# Vacuolar fusion protein MON1 homolog A (MON1A), Homo sapiens

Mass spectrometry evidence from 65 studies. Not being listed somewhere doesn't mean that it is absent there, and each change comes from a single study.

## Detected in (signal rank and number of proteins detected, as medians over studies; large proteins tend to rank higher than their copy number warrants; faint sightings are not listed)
* LP-1 cells [#880 of 8100 (1 study)]
* thoracic aorta [#820 of 6800 (1 study)]
* OPM-2 cells [#1000 of 8100 (1 study)]
* aortic smooth muscle cells [#2200 of 5300 (1 study)]
* jejunal mucosa [#2500 of 6400 (1 study)]
* jejunal enterocytes [#2600 of 6200 (1 study)]
* Huh7 cells [#3700 of 10000 (2 studies, 2700 to 4700)]
* breast [#3400 of 7300 (1 study)]
* SW480 cells [#3700 of 8000 (2 studies, 2500 to 4800)]
* Hs 578T cells [#3300 of 5500 (1 study)]
* glioma stem cells [#3800 of 7000 (1 study)]
* SH-SY5Y cells [#3800 of 7100 (2 studies, 3600 to 4000)]
* iPSC-derived dopaminergic neurons [#4300 of 8800 (1 study)]
* MDA-MB-231 cells [#3800 of 6400 (3 studies, 3000 to 3900)]
* white matter [#4000 of 6900 (1 study)]
* U2OS cells [#4600 of 8700 (1 study)]
* 2-cell embryo [#3800 of 6100 (1 study)]
* PC-3 cells [#4500 of 8300 (2 studies, 2800 to 6200)]
* H441 cells [#4400 of 7600 (1 study)]
* SK-N-BE(2) cells [#4500 of 7600 (1 study)]
* A2780 cells [#4400 of 7300 (1 study)]
* iPSC-derived neurons [#4600 of 7600 (2 studies, 4400 to 4800)]
* mesenchymal stem cells [#4200 of 6300 (1 study)]
* iPSC-derived retinal pigment epithelium [#4800 of 7600 (1 study)]
* jejunal enteroids [#4600 of 6700 (1 study)]
* medulloblastoma [#5200 of 8200 (1 study)]
* MFM223 and MDA-MB-231 cells [#4800 of 6900 (1 study)]
* medulloblastoma tumor [#5200 of 8300 (1 study)]
* kidney endothelial cells [#5300 of 8500 (1 study)]
* blood outgrowth endothelial cells [#5300 of 8300 (1 study)]
* lung endothelial cells [#5400 of 8500 (1 study)]
* SW1463 cells [#5500 of 8600 (1 study)]
* iPSC-derived macrophages [#5700 of 9100 (1 study)]
* 1321N1 cells [#6300 of 11000 (1 study)]
* LS180 cells [#6400 of 11000 (1 study)]
* prefrontal cortex [#5700 of 8500 (1 study)]
* cardiac endothelial cells [#5700 of 8400 (1 study)]
* Merkel cell carcinoma xenograft tumor (Homo sapiens with Mus musculus) [#6400 of 11000 (1 study)]
* MM.1S cells [#5700 of 8300 (1 study)]
* PANC-1 cells [#5800 of 8400 (1 study)]
* HEK293 cells [#6000 of 9000 (3 studies, 810 to 7200)]
* D283 Med cells [#6200 of 9600 (1 study)]
* brain endothelial cells [#5900 of 8500 (1 study)]
* aortic endothelial cells [#5900 of 8600 (1 study)]
* liver endothelial cells [#5900 of 8400 (1 study)]
* SK-MEL-28 cells [#7500 of 11000 (1 study)]

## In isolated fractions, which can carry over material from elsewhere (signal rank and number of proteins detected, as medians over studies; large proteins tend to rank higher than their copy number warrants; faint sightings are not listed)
* angular gyrus, sarkosyl-insoluble fraction [#420 of 4000 (1 study)]

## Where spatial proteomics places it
* cytosol, including cytoskeleton [U251 cells]
* lysosome [HEK293 cells]

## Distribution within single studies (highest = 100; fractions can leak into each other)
* fractions of neural stem cells: cytosol 100, whole 63, nucleus 28

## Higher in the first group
* influenza A virus infection (18 h) vs mock, in human A549 cells: 2.1x (n=3)
* day 8 vs day 0 of neuronal differentiation, in H9 human embryonic stem cells differentiating into induced neurons by NGN2 induction: 1.3x (n=2)
* day 10 vs day 0 of neuronal differentiation, in H9 human embryonic stem cells differentiating into induced neurons by NGN2 induction: 1.5x (n=2)
* day 12 vs day 0 of neuronal differentiation, in H9 human embryonic stem cells differentiating into induced neurons by NGN2 induction: 1.7x (n=2)
* day 7 of neuronal induction vs undifferentiated iPSCs, in human iPSC-derived cells carrying doxycycline-inducible NGN2, cultured feeder-free: 3x (n=3)
* day 14 of neuronal induction vs undifferentiated iPSCs, in human iPSC-derived cells carrying doxycycline-inducible NGN2, cultured feeder-free: 4.2x (n=3)
* day 7 of neuronal differentiation vs undifferentiated iPSCs, in human KOLF2.1J iPSCs differentiated into neurons in culture: 2.1x (n=5)
* day 10 of neuronal differentiation vs undifferentiated iPSCs, in human KOLF2.1J iPSCs differentiated into neurons in culture: 3.7x (n=5)
* day 14 of neuronal differentiation vs undifferentiated iPSCs, in human KOLF2.1J iPSCs differentiated into neurons in culture: 4.5x (n=5)
* day 21 of neuronal differentiation vs undifferentiated iPSCs, in human KOLF2.1J iPSCs differentiated into neurons in culture: 4.8x (n=5)
* day 28 of neuronal differentiation vs undifferentiated iPSCs, in human KOLF2.1J iPSCs differentiated into neurons in culture: 4.4x (n=5)
* basal-out suspension culture vs Matrigel culture, both in differentiation medium for 6 days, in human jejunal enteroids derived from adult stem cells: 2.7x (n=4)
* apical-out suspension culture vs Matrigel culture, both in differentiation medium for 6 days, in human jejunal enteroids derived from adult stem cells: 2.2x (n=4)
* PC3 prostate cancer cells vs benign RWPE-1 cells, both in MEM, in human PC3 prostate cancer cells vs human RWPE-1 benign prostate epithelial cells: 1.5x (n=3)

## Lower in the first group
* adipogenic differentiation (14 days) vs undifferentiated, in human bone marrow-derived mesenchymal stromal cells expanded in culture: 2.1x (n=5)
* embryoid body differentiation vs undifferentiated stem cells, in embryoid bodies differentiated from human H9 embryonic stem cells vs human H9 embryonic stem cells: 1.6x (n=3)
* iPSC 201B7 vs parental dermal fibroblasts, in human induced pluripotent stem cells 201B7 vs human dermal fibroblasts HDF1388 in culture: 1.7x (n=3)
* long-term estrogen-deprived (LTED) cells in their own estrogen-free medium vs parental cells in normal medium, in human MCF7 breast cancer cells: 2.1x (n=3)
* long-term estrogen deprivation vs parental regular medium, in human MCF7 breast cancer cells: 1.9x (n=3)
* differentiated vs undifferentiated, wild type, in human SH-SY5Y neuroblastoma cells: 1.6x (n=3)

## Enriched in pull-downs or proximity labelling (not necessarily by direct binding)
* 673A-Ald probe pull-down vs DMSO no-probe control, in streptavidin pull-downs from human cells with doxycycline-induced NRAS Q61R expression after 14 days of senescence induction: quantified only in 673A-Ald probe (n=4)
* 673A-MA probe pull-down vs DMSO no-probe control, in streptavidin pull-downs from human cells with doxycycline-induced NRAS Q61R expression after 14 days of senescence induction: quantified only in 673A-MA probe (n=4)

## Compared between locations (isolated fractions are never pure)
* late vs early endosomes, infected without amphotericin B, in Homo sapiens A549 cells: 1.5x higher (n=3)
* nucleus vs cytosol, resting cells, in Homo sapiens CD4+ T cells: 2.6x lower (n=3)
* membrane/organelle fraction vs cytosol, resting cells, in Homo sapiens CD4+ T cells: 1.5x lower (n=3)
* nucleus vs whole cell input, in human neural stem cells: 2.3x lower (n=4)
* nucleus vs cytosol, in human neural stem cells: 3.6x lower (n=4)

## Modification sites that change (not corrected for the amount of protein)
* S107 phosphorylation (Q86VX9): 30 min anti-IgM stimulation vs unstimulated, both with DMSO solvent, in human BL-2 Burkitt lymphoma cells: 1.5x higher (n=2)
* S107 and/or S108 phosphorylation (Q86VX9): 2 µM rosiglitazone vs solvent control, in differentiated human SGBS adipocytes at day 12: quantified only in solvent (n=4)
* S108 phosphorylation (Q86VX9): 10% serum (10 min) vs untreated, in human MIA PaCa-2 cells: 15x higher (n=4)
* S128 phosphorylation (Q86VX9): USP7 inhibitor (2 h) vs untreated, in human retinal pigment epithelial cells: 1.3x lower (n=3)
* S128 phosphorylation (Q86VX9): USP7 inhibitor (4 h) vs untreated, in human retinal pigment epithelial cells: 1.3x lower (n=2)
* S128 phosphorylation (Q86VX9): okadaic acid vs untreated, in human retinal pigment epithelial cells: 1.3x lower (n=3)
* S128 phosphorylation (Q86VX9): SCF (8 min) vs untreated, in human skin-derived mast cells cultured from skin: 2x lower (n=3)
* S128 phosphorylation (Q86VX9): SCF (30 min) vs untreated, in human skin-derived mast cells cultured from skin: 1.6x lower (n=3)
* S128 phosphorylation (Q86VX9): SCF (8 min) vs untreated, in human skin-derived mast cells cultured from foreskin tissue: 2x lower (n=3)
* S128 phosphorylation (Q86VX9): SCF (30 min) vs untreated, in human skin-derived mast cells cultured from foreskin tissue: 1.6x lower (n=3)
* S153 phosphorylation (Q86VX9): MRTX1257 (72 h) vs DMSO, in human NCI-H358 lung cancer cells: 1.4x lower (n=4)
* S153 phosphorylation (Q86VX9): activation for 15 min vs unstimulated, in human Jurkat T cells: 1.6x lower (n=3)
* S153 phosphorylation (Q86VX9): activation for 18 h vs unstimulated, in human Jurkat T cells: 1.6x lower (n=3)
* S153 phosphorylation (Q86VX9): okadaic acid vs untreated, in human retinal pigment epithelial cells: 1.4x lower (n=3)
* S153 phosphorylation (Q86VX9): MRTX1257 (24 h) vs DMSO, in human SW837 colorectal cancer cells: 1.3x lower (n=4)
* S188 phosphorylation (Q86VX9): 10% serum (10 min) vs untreated, in human cardiac myocytes (HCM) in culture: 2.1x higher (n=4)
* S188 phosphorylation (Q86VX9): 10% serum (10 min) vs untreated, in human ML-1 cells: 2.5x higher (n=4)
* S188 phosphorylation (Q86VX9): vvDD-IL2 vaccinia virus infection vs mock, in human PANC-1 pancreatic carcinoma cells: 1.6x higher (n=4)
* T130 phosphorylation (Q86VX9): 2 µM rosiglitazone vs solvent control, in differentiated human SGBS adipocytes at day 12: 1.8x lower (n=4)
* T130 phosphorylation (Q86VX9): differentiated adipocytes (solvent) vs preadipocytes, in differentiated human SGBS adipocytes at day 12 vs human SGBS preadipocytes: 2.6x higher (n=4)